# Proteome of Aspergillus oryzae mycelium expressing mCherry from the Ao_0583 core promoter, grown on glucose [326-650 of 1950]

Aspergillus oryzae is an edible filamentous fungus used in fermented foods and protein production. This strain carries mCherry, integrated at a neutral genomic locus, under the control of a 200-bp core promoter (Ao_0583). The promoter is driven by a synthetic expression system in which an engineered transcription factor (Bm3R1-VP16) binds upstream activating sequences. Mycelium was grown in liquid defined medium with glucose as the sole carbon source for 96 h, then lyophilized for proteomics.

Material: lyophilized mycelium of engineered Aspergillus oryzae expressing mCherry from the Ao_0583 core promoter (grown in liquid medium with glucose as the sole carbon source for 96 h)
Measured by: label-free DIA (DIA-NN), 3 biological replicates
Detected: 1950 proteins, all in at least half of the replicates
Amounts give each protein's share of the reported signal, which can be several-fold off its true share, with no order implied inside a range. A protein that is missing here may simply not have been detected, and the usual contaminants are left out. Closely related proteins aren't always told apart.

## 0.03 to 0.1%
gene,name
aclD,Thioredoxin reductase aclD
ampp,Probable Xaa-Pro aminopeptidase P
AO090001000358,Pyr_redox_2 domain-containing protein
AO090001000434,AAA domain-containing protein
AO090001000482,Importin N-terminal domain-containing protein
AO090001000484,"Aconitate hydratase, mitochondrial"
AO090001000485,Large ribosomal subunit protein P1
AO090001000626,DUF2433 domain-containing protein
AO090001000698,Dolichyl-diphosphooligosaccharide--protein glycosyltransferase subunit 1
AO090001000717,NAD-specific glutamate dehydrogenase
AO090003000004,"6,7-dimethyl-8-ribityllumazine synthase"
AO090003000056,AAA domain-containing protein
AO090003000164,Aminotran_1_2 domain-containing protein
AO090003000174,Phosphoenolpyruvate carboxykinase (ATP)
AO090003000269,"DNA, SC003"
AO090003000310,Alternative oxidase
AO090003000397,PCI domain-containing protein
AO090003000412,"DNA, SC003"
AO090003000506,Endoplasmic reticulum transmembrane protein
AO090003000611,3-hydroxy-3-methylglutaryl coenzyme A synthase
AO090003000636,HABP4_PAI-RBP1 domain-containing protein
AO090003000984,"DNA, SC003"
AO090003001032,"DNA, SC003"
AO090003001077,Aminotran_1_2 domain-containing protein
AO090003001086,"Saccharopine dehydrogenase [NADP(+), L-glutamate-forming]"
AO090003001115,"NADH dehydrogenase [ubiquinone] flavoprotein 1, mitochondrial"
AO090003001296,"DNA, SC003"
AO090005000114,AA_permease domain-containing protein
AO090005000135,ATP phosphoribosyltransferase
AO090005000409,"DNA, SC005"
AO090005000412,ETF domain-containing protein
AO090005000416,"DNA, SC005"
AO090005000451,Proteasome subunit alpha type
AO090005000456,Acyl-CoA desaturase
AO090005000457,Peptidase_M3 domain-containing protein
AO090005000538,"DNA, SC005"
AO090005000789,6-phosphogluconolactonase
AO090005000825,Arp2/3 complex 34 kDa subunit
AO090005000841,Actin cytoskeleton-regulatory complex protein END3
AO090005000880,"DNA, SC005"
AO090005000884,Glycogen debranching enzyme
AO090005001090,Glycosidase
AO090005001133,Importin N-terminal domain-containing protein
AO090005001361,"DNA, SC005"
AO090005001381,PCI domain-containing protein
AO090005001419,RRM domain-containing protein
AO090005001427,Glucose-6-phosphate 1-dehydrogenase
AO090005001450,Peripheral subunit-binding (PSBD) domain-containing protein
AO090005001458,Alpha-mann_mid domain-containing protein
AO090005001595,PPM-type phosphatase domain-containing protein
AO090005001650,Importin N-terminal domain-containing protein
AO090009000190,"DNA, SC009"
AO090009000215,Trehalase
AO090009000289,Thioredoxin reductase
AO090009000313,"DNA, SC009"
AO090009000333,Phosphoribosylaminoimidazole carboxylase
AO090009000334,"DNA, SC009"
AO090009000378,B5 domain-containing protein
AO090009000488,Vacuolar membrane protease
AO090010000311,t-SNARE coiled-coil homology domain-containing protein
AO090010000475,"Cytochrome b-c1 complex subunit Rieske, mitochondrial"
AO090010000480,ADF-H domain-containing protein
AO090010000481,Cytochrome c oxidase polypeptide V
AO090010000505,"Succinate dehydrogenase [ubiquinone] iron-sulfur subunit, mitochondrial"
AO090010000579,Formate dehydrogenase
AO090010000776,dynamin GTPase
AO090011000335,MFS domain-containing protein
AO090011000337,FAD-binding FR-type domain-containing protein
AO090011000381,"DNA, SC011"
AO090011000513,"DNA, SC011"
AO090011000578,"DNA, SC011"
AO090011000580,"DNA, SC011"
AO090011000626,"DNA, SC011"
AO090011000679,Aspartate aminotransferase
AO090011000782,"DNA, SC011"
AO090011000825,Endonuclease
AO090012000125,CVNH domain-containing protein
AO090012000189,Importin subunit alpha
AO090012000225,Importin N-terminal domain-containing protein
AO090012000271,Flavodoxin-like domain-containing protein
AO090012000372,1-alkyl-2-acetylglycerophosphocholine esterase
AO090012000434,rRNA 2'-O-methyltransferase fibrillarin
AO090012000548,Actin-related protein 2
AO090012000581,Multifunctional tryptophan biosynthesis protein
AO090012000676,Peroxiredoxin
AO090012000695,"DNA, SC012"
AO090012000787,PHB domain-containing protein
AO090012000797,V-type proton ATPase subunit
AO090012000926,Aminotran_5 domain-containing protein
AO090012000979,SPX domain-containing protein
AO090012000996,"DNA, SC012"
AO090012000998,coproporphyrinogen oxidase
AO090012001005,MPN domain-containing protein
AO090020000008,Lipoyl-binding domain-containing protein
AO090020000084,PCI domain-containing protein
AO090020000338,PCI domain-containing protein
AO090020000414,AAA domain-containing protein
AO090020000418,Argininosuccinate lyase
AO090020000540,"DNA, SC020"
AO090023000108,Coronin
AO090023000209,Ribose-5-phosphate isomerase
AO090023000366,RRM domain-containing protein
AO090023000628,Ornithine aminotransferase
AO090023000671,Glucose-6-phosphate 1-epimerase
AO090023000697,Aldedh domain-containing protein
AO090023000714,26S proteasome regulatory subunit RPN2
AO090023000765,"DNA, SC023"
AO090023000766,MICOS complex subunit MIC60
AO090023000817,Tr-type G domain-containing protein
AO090023000830,60S ribosomal protein L36
AO090023000854,ACT domain-containing protein
AO090023000862,Diphosphomevalonate decarboxylase
AO090023000977,Branched-chain-amino-acid aminotransferase
AO090023001008,"DNA, SC023"
AO090026000267,Cytochrome c domain-containing protein
AO090026000450,Adenylosuccinate lyase
AO090026000520,Methylenetetrahydrofolate reductase
AO090026000521,Pribosyltran domain-containing protein
AO090026000599,Coatomer subunit gamma
AO090026000625,"DNA, SC026"
AO090026000651,"Cytochrome c oxidase subunit 4, mitochondrial"
AO090026000656,"DNA, SC026"
AO090026000726,"DNA, SC026"
AO090026000772,CVNH domain-containing protein
AO090026000816,Eukaryotic translation initiation factor 3 subunit M
AO090038000224,"DNA, SC038"
AO090038000244,"DNA, SC038"
AO090038000308,Coatomer subunit beta
AO090038000352,V-type proton ATPase subunit H
AO090038000399,Translation initiation factor RLI1
AO090038000465,DSBA domain-containing protein
AO090038000561,"DNA, SC038"
AO090038000562,"DNA, SC038"
AO090038000602,"DNA, SC038"
AO090102000117,"DNA, SC102"
AO090102000246,uracil phosphoribosyltransferase
AO090102000273,Proteasome endopeptidase complex
AO090102000339,Acyl-CoA desaturase
AO090102000361,Glycogen [starch] synthase
AO090102000586,Glyco_hydro_18 domain-containing protein
AO090103000108,"DNA, SC103"
AO090103000317,Reticulon-like protein
AO090103000342,Glutamate decarboxylase
AO090113000080,CS domain-containing protein
AO090120000053,"DNA, SC113"
AO090120000109,Phosphotransferase
AO090120000132,Glucosamine 6-phosphate N-acetyltransferase
AO090120000186,"DNA, SC113"
AO090120000226,AA_TRNA_LIGASE_II domain-containing protein
AO090120000279,Glycosidase
AO090120000280,Alkaline phosphatase
AO090120000290,26S proteasome regulatory subunit RPN1
AO090120000335,RanBD1 domain-containing protein
AO090120000344,protein disulfide-isomerase
AO090120000413,"3-hydroxyisobutyryl-CoA hydrolase, mitochondrial"
AO090120000486,Peptidyl-prolyl cis-trans isomerase
AO090124000024,Tyrosine--tRNA ligase
AO090166000084,Peptidase S53 domain-containing protein
AO090206000022,AAA domain-containing protein
AO090701000026,Translocase of outer membrane 40 kDa subunit
AO090701000206,4-aminobutyrate aminotransferase
AO090701000222,"DNA, SC111"
AO090701000225,ETF domain-containing protein
AO090701000279,AAA domain-containing protein
AO090701000359,Inos-1-P_synth domain-containing protein
AO090701000389,"1,3-beta-glucanosyltransferase"
AO090701000554,SHSP domain-containing protein
AO090701000597,glutamine--tRNA ligase
AO090701000710,"DNA, SC111"
AO090701000730,Plug_translocon domain-containing protein
AO090701000756,"DNA, SC111"
Aoabp1,Actin binding protein
Aopil1,Eisosome component PIL1-domain-containing protein
bna4,Kynurenine 3-monooxygenase
btgE,Probable beta-glucosidase btgE
clu1,Clustered mitochondria protein homolog
cpr2,Peptidyl-prolyl cis-trans isomerase B
cprA,NADPH--cytochrome P450 reductase
ded1,ATP-dependent RNA helicase ded1
egd1,Nascent polypeptide-associated complex subunit beta
gua1,GMP synthase [glutamine-hydrolyzing]
HTZ1,Histone H2A.Z
int6,Eukaryotic translation initiation factor 3 subunit E
mpg1,Mannose-1-phosphate guanyltransferase
mri1,Methylthioribose-1-phosphate isomerase
pfkB,ATP-dependent 6-phosphofructokinase 2
pltp,Phosphatidylglycerol/phosphatidylinositol transfer protein

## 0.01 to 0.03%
gene name,description
agdC,Probable alpha/beta-glucosidase agdC
AO090001000471,T-complex protein 1 subunit eta
AO090001000488,PPM-type phosphatase domain-containing protein
AO090001000584,"3'(2'),5'-bisphosphate nucleotidase"
AO090003000005,Proteasome subunit alpha type
AO090003000021,Actin-related protein 2/3 complex subunit
AO090003000051,Calcium-transporting ATPase
AO090003000058,Probable carboxypeptidase AO090003000058
AO090003000166,PCI domain-containing protein
AO090003000189,NTP_transferase domain-containing protein
AO090003000241,"DNA, SC003"
AO090003000285,Tr-type G domain-containing protein
AO090003000297,"DNA, SC003"
AO090003000402,Mitogen-activated protein kinase
AO090003000477,Histidine biosynthesis trifunctional protein
AO090003000509,CRAL-TRIO domain-containing protein
AO090003000534,cAMP-dependent protein kinase regulatory subunit
AO090003000570,"DNA, SC003"
AO090003000586,Vacuolar protein sorting-associated protein 35
AO090003000595,Cytochrome b5 heme-binding domain-containing protein
AO090003000613,L-ornithine N(5)-monooxygenase
AO090003000615,Actin-related protein 2/3 complex subunit 5
AO090003000638,"DNA, SC003"
AO090003000682,Proteasome subunit alpha type
AO090003000692,AAA domain-containing protein
AO090003000749,EB1 C-terminal domain-containing protein
AO090003000769,"DNA, SC003"
AO090003000829,Thioredoxin domain-containing protein
AO090003000846,Proliferating cell nuclear antigen
AO090003000953,Tr-type G domain-containing protein
AO090003001089,FBPase domain-containing protein
AO090003001256,CCT-theta
AO090003001323,"DNA, SC003"
AO090005000157,Proteasome subunit beta
AO090005000378,"DNA, SC005"
AO090005000433,phospholipase D
AO090005001117,Ceramide very long chain fatty acid hydroxylase
AO090005001122,3-isopropylmalate dehydrogenase
AO090005001290,T-complex protein 1 subunit zeta
AO090005001425,DUF1708 domain-containing protein
AO090005001484,"DNA, SC005"
AO090009000199,Mitogen-activated protein kinase
AO090009000201,AA_TRNA_LIGASE_II domain-containing protein
AO090009000311,PX domain-containing protein
AO090009000493,"DNA, SC009"
AO090009000495,DLH domain-containing protein
AO090009000557,Malate synthase
AO090009000590,"DNA, SC009"
AO090009000655,UV excision repair protein RAD23
AO090009000695,eRF1_1 domain-containing protein
AO090009000714,uracil phosphoribosyltransferase
AO090010000212,"DNA, SC010"
AO090010000447,"DNA, SC010"
AO090010000541,Nitroreductase domain-containing protein
AO090011000062,A_deaminase domain-containing protein
AO090011000326,MaoC-like domain-containing protein
AO090011000351,Glycine cleavage system P protein
AO090011000537,"DNA, SC011"
AO090011000577,Coatomer subunit beta'
AO090011000599,Eukaryotic translation initiation factor 3 subunit L
AO090011000719,MIF4G domain-containing protein
AO090011000942,AMP_N domain-containing protein
AO090012000110,Peptide hydrolase
AO090012000186,"DNA, SC012"
AO090012000199,T-complex protein 1 subunit alpha
AO090012000200,AA_TRNA_LIGASE_II domain-containing protein
AO090012000414,"DNA, SC012"
AO090012000773,Cation-transporting ATPase
AO090012000827,T-complex protein 1 subunit gamma
AO090012000877,"DNA, SC012"
AO090012000890,dihydroxy-acid dehydratase
AO090012000915,"DNA, SC012"
AO090012000929,"DNA, SC012"
AO090020000291,Septin-type G domain-containing protein
AO090020000314,Semialdhyde_dh domain-containing protein
AO090020000351,Carboxypeptidase
AO090020000395,HD domain-containing protein
AO090020000408,"DNA, SC020"
AO090020000413,T-complex protein 1 subunit delta
AO090020000468,Dolichyl-diphosphooligosaccharide--protein glycosyltransferase subunit WBP1
AO090020000471,"DNA, SC020"
AO090020000552,Serine/threonine-protein phosphatase
AO090023000099,Aminotran_5 domain-containing protein
AO090023000127,dihydroxy-acid dehydratase
AO090023000428,Dipeptidase
AO090023000570,"DNA, SC023"
AO090023000698,EVE domain-containing protein
AO090023000916,Ribonucleoside-diphosphate reductase
AO090026000002,"DNA, SC026"
AO090026000264,GrpE protein homolog
AO090026000284,Tryptophan synthase
AO090026000492,Very-long-chain 3-oxoacyl-CoA reductase
AO090026000672,"DNA, SC026"
AO090026000700,Rho GDP-dissociation inhibitor
AO090026000725,"DNA, SC026"
AO090038000279,"glucan 1,3-beta-glucosidase"
AO090038000283,RNB domain-containing protein
AO090038000334,V-type proton ATPase subunit C
AO090038000466,Importin N-terminal domain-containing protein
AO090038000471,"DNA, SC038"
AO090038000610,Pribosyltran domain-containing protein
AO090102000222,RRM domain-containing protein
AO090102000290,RmlD_sub_bind domain-containing protein
AO090102000348,GED domain-containing protein
AO090102000358,"DNA, SC102"
AO090102000389,Glutamine amidotransferase type-1 domain-containing protein
AO090103000011,Tr-type G domain-containing protein
AO090120000124,Actin-related protein 2/3 complex subunit 4
AO090120000174,"DNA, SC113"
AO090120000178,"DNA, SC113"
AO090120000247,MPN domain-containing protein
AO090120000339,WD_REPEATS_REGION domain-containing protein
AO090138000205,AB hydrolase-1 domain-containing protein
AO090206000010,"DNA, SC206"
AO090206000012,"DNA, SC206"
AO090206000027,Bac_surface_Ag domain-containing protein
AO090206000037,"DNA, SC206"
AO090701000066,ATP-grasp domain-containing protein
AO090701000124,Importin N-terminal domain-containing protein
AO090701000175,"DNA, SC111"
AO090701000282,"DNA, SC111"
AO090701000344,"DNA, SC111"
AO090701000398,"DNA, SC111"
AO090701000781,"DNA, SC111"
AO090701000783,"Tryptophan--tRNA ligase, cytoplasmic"
aroM,Pentafunctional AROM polypeptide
cmdA,Calmodulin
ddi1,DNA damage-inducible protein 1
fpr4,FK506-binding protein 4
get3,ATPase get3
lacA,Beta-galactosidase A
mcd4,GPI ethanolamine phosphate transferase 1
sec13,Protein transport protein sec13
sec23,Protein transport protein sec23
sec31,Protein transport protein sec31
sey1,Protein sey1
snx3,Sorting nexin-3
vac8,Vacuolar protein 8